## Danio rerio Protein kinase C and casein kinase substrate in neurons protein 1 (pacsin1b)

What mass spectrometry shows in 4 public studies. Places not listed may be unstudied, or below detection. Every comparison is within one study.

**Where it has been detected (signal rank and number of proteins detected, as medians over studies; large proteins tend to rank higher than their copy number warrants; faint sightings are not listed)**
retina | rank 770 of 1300 (1 study)
larva | rank 3000 of 6000 (1 study)
liver | rank 3100 of 5200 (1 study)
embryo | rank 4400 of 7700 (1 study)